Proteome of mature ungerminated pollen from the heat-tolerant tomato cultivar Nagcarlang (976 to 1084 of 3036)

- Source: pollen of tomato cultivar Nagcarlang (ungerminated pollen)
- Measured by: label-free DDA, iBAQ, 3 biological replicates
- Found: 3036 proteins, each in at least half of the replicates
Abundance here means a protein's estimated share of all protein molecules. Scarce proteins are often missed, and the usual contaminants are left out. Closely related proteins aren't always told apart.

Solyc04g054470.4.1 MICOS complex subunit MIC60 (AHRD V3.11 *** tr (GA_TR14551_c0_g1_i1_g.45122) from Noccaea caerulescens: 88 ppm; Solyc04g056630.3.1 CBS domain-containing protein CBSX6 (AHRD V3.3 *** A0A2G2Y846_CAPAN) (T459_30319) from Capsicum annuum: 88 ppm; Solyc05g056060.5.1 Ubiquitin-like superfamily protein (AHRD V3.11 *** tr (CTI12_AA157070) from Artemisia annua: 88 ppm; Solyc08g082390.3.1 hypothetical protein (AHRD V3.3 *** AT5G24165.2) (Solyc08g082390.3.1hypotheticalprotein(AH): 88 ppm; Solyc07g062560.3.1 Pollen allergen Ole e.1 (Solyc07g062560.3.1PollenallergenOlee.1): 88 ppm; Solyc02g038813.1.1 Protein kinase - like protein (AHRD V3.3 *** O81783_ARATH) (At4g35500) from Arabidopsis thaliana: 88 ppm; Solyc12g006820.1.1 3-ketoacyl-CoA synthase (AHRD V3.3 *** A0A1U8E9S6_CAPAN) (T459_24152) from Capsicum annuum: 88 ppm; Solyc06g005370.3.1 Cofactor-independent phosphoglycerate mutase (AHRD V3.3 *** A0A2K3PS83_TRIPR) (L195_g014890) from Trifolium pratense: 87 ppm; Solyc01g073650.3.1 Serine/threonine-protein phosphatase (AHRD V3.3 *** A0A1U8EGY9_CAPAN) (T459_03034) from Capsicum annuum: 87 ppm; Solyc01g097740.3.1 ER membrane protein complex subunit 2 (AHRD V3.3 *** A0A2I4G7Y9_9ROSI) (LOC109005498) from Juglans regia: 87 ppm; Solyc10g076350.2.1 Macrophage migration inhibitory factor (AHRD V3.3 *** A0A2U1PAA1_ARTAN) (CTI12_AA173680) from Artemisia annua: 87 ppm; Solyc03g044330.1.1 Acetolactate synthase (AHRD V3.3 *** C0L093_TOBAC) (C0L093) from Nicotiana tabacum: 87 ppm; Solyc11g066390.2.1 superoxide dismutase 3 (Solyc11g066390.2.1superoxidedismutase3): 87 ppm; Solyc07g043310.3.1 Gamma aminobutyrate transaminase isoform 1 (Solyc07g043310.3.1Gammaaminobutyratetran): 86 ppm; Sterol carrier protein 2 (SCP2) from Arabidopsis thaliana: 86 ppm; Solyc12g017390.3.1 Viroid symptom modulation protein (AHRD V3.3 *** Q9M728_SOLLC) (PKv) from Solanum lycopersicum: 86 ppm; Solyc06g074730.5.1 Argonaute (AHRD V3.11 *** tr (AGO1) from Triticum aestivum: 86 ppm; Solyc02g071770.3.1 oil body-associated protein 2A-like (AHRD V3.3 *** A0A2I4FEE8_9ROSI) (LOC108998045) from Juglans regia: 86 ppm; Solyc04g009650.5.1 Diphosphomevalonate decarboxylase (AHRD V3.11 *-* tr (A0A2G3B119): 86 ppm; Solyc01g091310.3.1 Transducin/WD40 repeat-like superfamily protein (AHRD V3.3 *** A0A2U1L635_ARTAN) (CTI12_AA526000) from Artemisia annua: 86 ppm; Solyc11g043120.2.1 Phosphatidylinositol 4-kinase (AHRD V3.3 *-* A0A1Y1IFC8_KLENI) (KFL_003760040) from Klebsormidium nitens: 85 ppm; Solyc10g018920.2.1 Cell number regulator 6 (AHRD V3.3 *** A0A2G2YKY7_CAPAN) (T459_25514) from Capsicum annuum: 85 ppm; Solyc04g082590.3.1 TLR4 regulator/MIR-interacting MSAP protein (AHRD V3.3 *** AT1G42480.1) (Solyc04g082590.3.1TLR4regulator/MIR-inte): 85 ppm; Solyc12g010150.3.1 Cytochrome c oxidase%2C subunit Vib family protein (AHRD V3.3 *** AT5G58005.2) (Solyc12g010150.3.1Cytochromecoxidase%2Cs): 85 ppm; Solyc07g042150.3.1 Ubiquinone biosynthesis COQ9-like protein (AHRD V3.3 *** F4IE14_ARATH) (COQ9) from Arabidopsis thaliana: 85 ppm; Solyc09g098280.3.1 Eukaryotic translation initiation factor 3 subunit H (AHRD V3.3 *** A0A200R8Q3_9MAGN) (BVC80_9031g24) from Macleaya cordata: 84 ppm; Solyc11g013870.2.1 GDSL esterase/lipase At4g16230-like (AHRD V3.3 *** A0A1U8GK73_CAPAN) (A0A1U8GK73): 84 ppm; Solyc06g074850.3.1 Carboxypeptidase (AHRD V3.3 *** A0A2G3CAN0_CAPCH) (A0A2G3CAN0): 84 ppm; Solyc02g068640.3.1 Pyrroline-5-carboxylate reductase (AHRD V3.3 *** A0A328DV79_9ASTE) (DM860_005912) from Cuscuta australis: 84 ppm.
Solyc09g005740.3.1 Protein SLOW GREEN 1, chloroplastic (AHRD V3.3 *** A0A1J3J1U9_NOCCA) (A0A1J3J1U9) from Noccaea caerulescens: 83 ppm; Solyc01g108150.3.1 Zinc-binding alcohol dehydrogenase domain-containing protein 2 (AHRD V3.3 *** A0A1J3FLM3_NOCCA) (LC_TR18227_c0_g1_i1_g.61659) from Noccaea caerulescens: 83 ppm; Solyc12g099820.1.1 Signal recognition particle 9 kDa protein (AHRD V3.3 *** A0A2G2VIW7_CAPBA) (CQW23_29245) from Capsicum baccatum: 83 ppm; Solyc05g018590.3.1 26S protease regulatory subunit 8 (AHRD V3.3 *** A0A2G3DFZ1_CAPCH) (A0A2G3DFZ1): 83 ppm; Solyc09g005640.3.1 Protein SCO1-like protein 1, mitochondrial (AHRD V3.3 *** A0A1U8EGC7_CAPAN) (A0A1U8EGC7) from Capsicum annuum: 83 ppm; Solyc03g006870.3.1 Phosphoglucomutase protein (AHRD V3.3 *** A0A2U1KZG8_ARTAN) (CTI12_AA529650) from Artemisia annua: 83 ppm; Solyc02g067860.4.1 Glucose-6-phosphate 1-epimerase (AHRD V3.3 *** A0A1U8FRS7_CAPAN) (T459_04810) from Capsicum annuum: 82 ppm; Solyc06g065950.4.1 Vesicle-associated membrane protein (AHRD V3.3 *** A0A1U8GUV8_CAPAN) (T459_17119) from Capsicum annuum: 82 ppm; Solyc05g055450.3.1 Protein BT.1 (Solyc05g055450.3.1ProteinBT.1): 82 ppm; Solyc05g010290.3.1 trigger factor (AHRD V3.3 *** AT3G25545.1) (Solyc05g010290.3.1triggerfactor(AHRDV3.3): 82 ppm; Solyc04g056560.4.1 Protein phosphatase 2C family protein (AHRD V3.3 *-* A0A2U1QE45_ARTAN) (CTI12_AA039880) from Artemisia annua: 82 ppm; Solyc03g113030.5.1 Aldose 1-epimerase (AHRD V3.11 *** tr (A0A2G3CYH4): 82 ppm; Solyc09g082520.3.1 40S ribosomal protein S3a (AHRD V3.3 *-* A0A2G2W0A0_CAPBA) (CQW23_22214) from Capsicum baccatum: 82 ppm; Solyc12g044600.3.1 NADP-malic enzyme (Solyc12g044600.3.1NADP-malicenzyme): 81 ppm; Solyc04g077420.4.1 transmembrane protein (AHRD V3.3 *** AT3G49720.3) (Solyc04g077420.4.1transmembraneprotein(A): 81 ppm; Solyc06g005160.4.1 cytosolic ascorbate peroxidase 1 (Solyc06g005160.4.1cytosolicascorbatepero): 81 ppm; Solyc02g089440.3.1 Hexosyltransferase (AHRD V3.3 *** A0A2G2XHQ5_CAPBA) (CQW23_05504) from Capsicum baccatum: 81 ppm; Solyc10g078550.4.1 glutamate dehydrogenase (Solyc10g078550.4.1glutamatedehydrogenase): 81 ppm; Solyc06g069020.5.1 Elongation factor (AHRD V3.11 *** tr (BVC80_8851g20) from Macleaya cordata: 81 ppm; Solyc08g062660.3.1 Ran binding protein-1 (Solyc08g062660.3.1Ranbindingprotein-1): 81 ppm; Solyc01g103100.3.1 NAD(P)-binding Rossmann-fold superfamily protein (AHRD V3.3 *** A0A2U1N9F9_ARTAN) (CTI12_AA291750) from Artemisia annua: 81 ppm; Solyc03g113150.3.1 Pectate lyase (AHRD V3.3 *** A0A2G3CYI8_CAPCH) (A0A2G3CYI8): 81 ppm; Solyc01g103380.5.1 Ras GTPase (AHRD V3.11 *** tr (MPH_11682) from Macrophomina phaseolina: 81 ppm; Solyc06g060850.3.1 Ubiquitin carboxyl-terminal hydrolase (AHRD V3.3 *** A0A2G3AY59_CAPCH) (A0A2G3AY59): 81 ppm; Solyc10g080440.2.1 TBCC domain-containing protein 1-like (AHRD V3.3 *** A0A2I4DN11_9ROSI) (LOC108981747) from Juglans regia: 80 ppm; Solyc01g096830.3.1 Cation-transporting ATPase (AHRD V3.3 *** A0A2G3BTP9_CAPCH) (A0A2G3BTP9): 80 ppm; Solyc08g081320.3.1 Beta-adaptin-like protein (AHRD V3.3 *** A0A2G2XJQ8_CAPBA) (CQW23_00062) from Capsicum baccatum: 80 ppm; Solyc08g016420.3.1 prefoldin subunit 6-like (AHRD V3.3 *** A0A2I4EJN6_9ROSI) (LOC108990178) from Juglans regia: 80 ppm; Solyc03g044430.3.1 Nicotinate phosphoribosyltransferase (AHRD V3.3 *** A0A1U8GGJ3_CAPAN) (T459_11674) from Capsicum annuum: 80 ppm.
Solyc02g093440.4.1 Glucuronokinase.1 (Solyc02g093440.4.1Glucuronokinase.1): 80 ppm; Solyc02g062540.3.1 Thioredoxin domain-containing protein (AHRD V3.3 *** A0A1Q3D5L0_CEPFO) (CFOL_v3_31203) from Cephalotus follicularis: 80 ppm; Solyc11g006660.4.1 Eukaryotic peptide chain release factor subunit 1 (AHRD V3.11 *** tr (T459_29795) from Capsicum annuum: 80 ppm; Solyc06g007630.1.1 2Fe-2S ferredoxin-like superfamily protein (AHRD V3.3 *** Q9SRR8_ARATH) (F21O3.19) from Arabidopsis thaliana: 79 ppm; Solyc08g006650.3.1 ER membrane protein complex subunit 4-like (AHRD V3.3 *** A0A2I4G6N1_9ROSI) (LOC109005208) from Juglans regia: 79 ppm; Solyc03g116990.1.1 Protein transport protein Sec.1 (Solyc03g116990.1.1Proteintransportprotei): 79 ppm; Solyc02g092640.4.1 Protein kinase domain (AHRD V3.3 *** A0A200R2Z4_9MAGN) (BVC80_9047g35) from Macleaya cordata: 79 ppm; Solyc02g082710.3.1 tail-anchored protein insertion receptor WRB-like protein (AHRD V3.3 *** AT4G16444.1) (Solyc02g082710.3.1tail-anchoredproteinin): 79 ppm; Solyc03g006490.3.1 Stem-specific protein TSJ.1 (Solyc03g006490.3.1Stem-specificproteinTS): 79 ppm; Solyc06g062750.3.1 5-nucleotidase SurE (AHRD V3.3 *** A0A1J3IMC7_NOCCA) (MP_TR7866_c0_g1_i1_g.22663) from Noccaea caerulescens: 79 ppm; Solyc04g008490.2.1 NADH dehydrogenase [ubiquinone].1 (Solyc04g008490.2.1NADHdehydrogenase[ubiq): 78 ppm; Solyc07g042250.3.1 chaperonin .1 (Solyc07g042250.3.1chaperonin.1): 78 ppm; Solyc05g018417.1.1 3-hydroxyisobutyryl-CoA hydrolase-like protein 3, mitochondrial (AHRD V3.3 *** A0A1J3EB91_NOCCA) (A0A1J3EB91) from Noccaea caerulescens: 78 ppm; Solyc09g061230.3.1 Cytochrome b5 (AHRD V3.3 *** A0A2G3CCB6_CAPCH) (A0A2G3CCB6): 78 ppm; Solyc01g006900.3.1 MD-2-related lipid recognition domain-containing protein / ML domain-containing protein (AHRD V3.3 *** A0A2U1NF61_ARTAN) (CTI12_AA272920) from Artemisia annua: 77 ppm; Solyc02g082450.3.1 Auxin efflux carrier (AHRD V3.3 *** A0A200PYL2_9MAGN) (BVC80_8607g18) from Macleaya cordata: 77 ppm; Solyc06g068030.3.1 Trafficking protein particle complex subunit 2 (AHRD V3.3 *** A0A2U1Q9U5_ARTAN) (CTI12_AA056160) from Artemisia annua: 77 ppm; Solyc05g012520.3.1 SNAP25-like protein (AHRD V3.3 *** A0A2K3PB77_TRIPR) (L195_g009174) from Trifolium pratense: 77 ppm; Solyc06g062840.4.1 Threonine synthase, chloroplastic (AHRD V3.3 *** A0A1U8H4Z2_CAPAN) (A0A1U8H4Z2) from Capsicum annuum: 77 ppm; Solyc07g043560.4.1 Heat shock protein 70 kDa (AHRD V3.3 *** A0A2K3NQB8_TRIPR) (L195_g001666) from Trifolium pratense: 77 ppm; Solyc08g005410.3.1 Protein ENHANCED DISEASE RESISTANCE 2-like (AHRD V3.3 *** A0A2G3BQA7_CAPCH) (A0A2G3BQA7): 77 ppm; Solyc01g108660.4.1 N-acetyl-gamma-glutamyl-phosphate reductase (AHRD V3.3 *** A0A1U8E8L1_CAPAN) (T459_31727) from Capsicum annuum: 77 ppm; Solyc10g084640.1.1 N-acetyltransferase (AHRD V3.3 *** B6T916_MAIZE) (B6T916) from Zea mays: 77 ppm; Solyc02g068530.5.1 UDP-N-acetylglucosamine diphosphorylase 1 (AHRD V3.11 *** tr (T459_04953) from Capsicum annuum: 76 ppm; Solyc03g005730.4.1 3-isopropylmalate dehydratase large subunit (AHRD V3.3 *** A0A2G2WWL6_CAPBA) (CQW23_09306) from Capsicum baccatum: 76 ppm; Solyc06g071550.3.1 Anthranilate phosphoribosyltransferase (AHRD V3.3 *** A0A2U1N145_ARTAN) (CTI12_AA319400) from Artemisia annua: 76 ppm; Solyc04g016260.3.1 Calcium-transporting ATPase (AHRD V3.3 *** A0A1U8GKV2_CAPAN) (T459_13691) from Capsicum annuum: 76 ppm; Solyc01g059930.3.1 Adenine nucleotide alpha hydrolases-like superfamily protein (AHRD V3.3 *** Q9M9P5_ARATH) (HRU1) from Arabidopsis thaliana: 76 ppm; Solyc01g090990.3.1 Vesicle-associated protein 1.1 (Solyc01g090990.3.1Vesicle-associatedprot): 76 ppm.
Solyc07g064590.3.1 inducible plastid-lipid associated protein (Solyc07g064590.3.1inducibleplastid-lipid): 76 ppm; Solyc01g094550.3.1 Acyl-CoA thioesterase family protein (AHRD V3.3 *** A0A2U1Q5B6_ARTAN),Pfam:PF13622 (A0A2U1Q5B6) from Artemisia annua: 76 ppm; Solyc11g012270.2.1 Rho GDP-dissociation inhibitor.1 (Solyc11g012270.2.1RhoGDP-dissociationinh): 76 ppm; Solyc09g057650.3.1 40S ribosomal protein S8 (AHRD V3.3 *** A0A1J7GEB5_LUPAN) (TanjilG_23977) from Lupinus angustifolius: 76 ppm; Solyc07g009160.3.1 ER membrane protein complex subunit 8/9-like protein (AHRD V3.3 *** A0A1U8HGZ8_CAPAN) (T459_18844) from Capsicum annuum: 76 ppm; Solyc05g026310.4.1 Derlin (AHRD V3.3 *** A0A2G3CG93_CAPCH) (A0A2G3CG93): 75 ppm; Solyc02g069585.1.1 Coatomer subunit epsilon (AHRD V3.3 *** A0A1U8FJB3_CAPAN),Pfam:PF04733 (A0A1U8FJB3) from Capsicum annuum: 75 ppm; Solyc11g011440.1.1 aspartic proteinase PCS1-like (AHRD V3.3 *** A0A1U8GN15_CAPAN) (A0A1U8GN15): 75 ppm; Solyc07g005200.3.1 Synaptobrevin-like protein (AHRD V3.3 *** A0A2U1NP32_ARTAN) (CTI12_AA244610) from Artemisia annua: 74 ppm; Solyc01g006630.3.1 NAD(P)-binding Rossmann-fold superfamily protein (AHRD V3.3 *** A0A2U1KNW2_ARTAN) (CTI12_AA581720) from Artemisia annua: 74 ppm; Solyc05g052200.4.1 Protein kinase family protein with ARM repeat domain-containing protein (AHRD V3.3 *** A0A2U1MUT4_ARTAN) (CTI12_AA339210) from Artemisia annua: 74 ppm; Solyc05g012150.5.1 Ubiquinone biosynthesis protein COQ4 homolog, mitochondrial (AHRD V3.11 *** tr (A0A1U8EX28) from Capsicum annuum: 74 ppm; Solyc08g078400.3.1 peroxisomal acyl-CoA oxidase 1B (Solyc08g078400.3.1peroxisomalacyl-CoAoxi): 74 ppm; Solyc12g042060.3.1 ATP-dependent Clp protease ATP-binding subunit ClpC (AHRD V3.3 *** A0A327YAA3_9BACI) (B0I26_1166) from Paranoxybacillus vitaminiphilus: 73 ppm; Solyc07g066630.4.1 Peroxisomal 2,4-dienoyl-CoA reductase (AHRD V3.3 *** A0A2G2WFW0_CAPBA),Pfam:PF13561 (A0A2G2WFW0) from Capsicum baccatum: 73 ppm; Solyc04g014800.3.1 myo-inositol monophosphatase 1 (Solyc04g014800.3.1myo-inositolmonophosph): 73 ppm; Solyc05g007260.3.1 Ribulose-phosphate 3-epimerase (AHRD V3.3 *** A0A328DMM8_9ASTE) (DM860_005204) from Cuscuta australis: 73 ppm; Solyc01g067730.3.1 Acyl carrier protein (AHRD V3.3 *** A0A1U8EET6_CAPAN) (T459_02926) from Capsicum annuum: 73 ppm; Solyc12g010520.3.1 Eukaryotic peptide chain release factor subunit.1 (Solyc12g010520.3.1Eukaryoticpeptidechain): 73 ppm; Solyc04g082780.3.1 NAD(P)-binding Rossmann-fold superfamily protein (AHRD V3.3 *** A0A2U1KKT7_ARTAN) (CTI12_AA588910) from Artemisia annua: 73 ppm; Solyc09g018750.3.1 CBS domain protein (AHRD V3.3 *** A0A2K3NEI1_TRIPR) (L195_g024737) from Trifolium pratense: 73 ppm; Solyc12g044740.2.1 Ubiquitin carboxyl-terminal hydrolase (AHRD V3.3 *** G5DX92_SILLA) (G5DX92) from Silene latifolia: 73 ppm.